# Mus musculus Tmem184b – Transmembrane protein 184B [Q8BG09]

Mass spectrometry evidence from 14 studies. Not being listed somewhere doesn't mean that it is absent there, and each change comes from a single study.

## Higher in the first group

• Compound 27 Elovl1 inhibitor (7 days) vs vehicle [membrane fraction of bone marrow cells from INR leukemic mice co-cultured with bone marrow endothelial cells]: 1.6x (n=3)
• CMTR1 conditional knockout (Emx1-Cre) vs wild type [hippocampus of 10-week-old male mice]: 1.3x (n=4)
• IgE and IL-4 vs untreated [cultured primary mouse mast cells]: 1.7x (n=4)
• IgE, IL-4 and IL-33 vs untreated [cultured primary mouse mast cells]: 1.6x (n=4)
• Erk1 R84H vs wild-type Erk1, day 3 [NIH3T3 mouse fibroblast stable clones expressing human Erk1]: 2.6x (n=3)
• postnatal day 15 vs day 10 [oocytes isolated from mouse ovaries]: 1.8x (n=6)

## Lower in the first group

• day 3 vs day 0 of reprogramming, CYLD-deficient [mouse embryonic fibroblasts and early iPSC colonies during reprogramming with Yamanaka factors]: 1.9x (n=3)

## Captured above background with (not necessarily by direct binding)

• LysoTag lysosome IP vs mock IP [anti-HA pull-downs from homozygous VPS35 D620N knock-in mouse embryonic fibroblasts]: 6.2x (n=6)

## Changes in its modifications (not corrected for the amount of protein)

• S382 phosphorylation (Q8BG09): chronic insulin vs untreated, both insulin-stimulated [mouse 3T3-L1 adipocytes differentiated in culture]: 2.3x lower (n=4)
• S382 phosphorylation (Q8BG09): 4OHT induction of cRAF-ErT2 (2 h) vs non-induced, both with DMSO [Erk1-knockout, Erk2-null mouse embryonic stem cells expressing analogue-sensitive Erk2 Q103A and inducible cRAF-ErT2]: 1.4x lower (n=3)
• S382 phosphorylation (Q8BG09): norepinephrine (30 min) vs untreated [isolated pancreatic islets of mice]: 1.3x lower (n=3)
• S384 phosphorylation (Q8BG09): dexamethasone vs untreated, both unstimulated [mouse 3T3-L1 adipocytes differentiated in culture]: 4.4x lower (n=4)
• S384 phosphorylation (Q8BG09): TNF vs untreated, both unstimulated [mouse 3T3-L1 adipocytes differentiated in culture]: 1.7x lower (n=4)
• S384 phosphorylation (Q8BG09): 4OHT induction of cRAF-ErT2 (2 h) vs non-induced, both with DMSO [Erk1-knockout, Erk2-null mouse embryonic stem cells expressing analogue-sensitive Erk2 Q103A and inducible cRAF-ErT2]: 1.5x lower (n=3)
• S384 phosphorylation (Q8BG09): high KCl (56 mM, 5 min) vs low KCl (5.6 mM, 5 min) [cultured hippocampal neurons from mouse embryos (DIV21)]: 1.7x lower (n=4)
• S384 phosphorylation (Q8BG09): pilocarpine-induced status epilepticus vs mock treatment, both 24 h after, diazepam given to both [hippocampus of adult male C57BL/6N mice]: 1.5x higher (n=4)
• S386 phosphorylation (Q8BG09): dexamethasone vs untreated, both unstimulated [mouse 3T3-L1 adipocytes differentiated in culture]: 8x lower (n=4)
• S386 phosphorylation (Q8BG09): 4OHT induction of cRAF-ErT2 (2 h) vs non-induced, both with DMSO [Erk1-knockout, Erk2-null mouse embryonic stem cells expressing analogue-sensitive Erk2 Q103A and inducible cRAF-ErT2]: 1.4x lower (n=3)
• S388 phosphorylation (Q8BG09): dexamethasone vs untreated, both unstimulated [mouse 3T3-L1 adipocytes differentiated in culture]: 8.6x lower (n=4)
• S388 phosphorylation (Q8BG09): JAK2 V617F vs wild-type JAK2, both untreated [mouse Ba/F3 pro-B cells expressing JAK2]: quantified only in V617F untreated (n=4)
• S388 phosphorylation (Q8BG09): Fgfr2 lacking exon 18 overexpression vs GFP [mouse NMuMG mammary epithelial cells stably expressing the indicated construct]: 3.3x higher (n=4)
• S388 phosphorylation (Q8BG09): Fgfr2 lacking exon 18 vs full-length Fgfr2 [mouse NMuMG mammary epithelial cells stably expressing the indicated construct]: 2.5x higher (n=4)
• S388 phosphorylation (Q8BG09): Fgfr2 lacking exon 18 fused to Bicc1 vs full-length Fgfr2 fused to Bicc1 [mouse NMuMG mammary epithelial cells stably expressing the indicated construct]: 2.1x higher (n=3)
• S402 and/or S403 phosphorylation (Q8BG09): EPO vs untreated, wild-type JAK2 [mouse Ba/F3 pro-B cells expressing JAK2]: 1.9x lower (n=4)
• Y361 phosphotyrosine (Q8BG09): Fgfr2 lacking exon 18 vs full-length Fgfr2 [mouse NMuMG mammary epithelial cells stably expressing the indicated construct]: 2.3x higher (n=3)
• Y364 phosphotyrosine (Q8BG09): Fgfr2 lacking exon 18 vs full-length Fgfr2 [mouse NMuMG mammary epithelial cells stably expressing the indicated construct]: quantified only in Fgfr2-dE18 (n=3)